Uncharacterized protein (A0A287WDL0) in Hordeum vulgare

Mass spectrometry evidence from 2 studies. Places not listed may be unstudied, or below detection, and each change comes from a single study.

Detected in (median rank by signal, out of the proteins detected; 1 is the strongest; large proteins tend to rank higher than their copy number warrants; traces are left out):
  root — rank 770 of 1900 (1 study)
  shoot — rank 920 of 1800 (1 study)
  root tip — rank 2100 of 3900 (1 study)

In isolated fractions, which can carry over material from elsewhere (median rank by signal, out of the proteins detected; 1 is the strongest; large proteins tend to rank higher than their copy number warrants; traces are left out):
  root tip, chromosome-depleted fraction — rank 1000 of 4200 (1 study)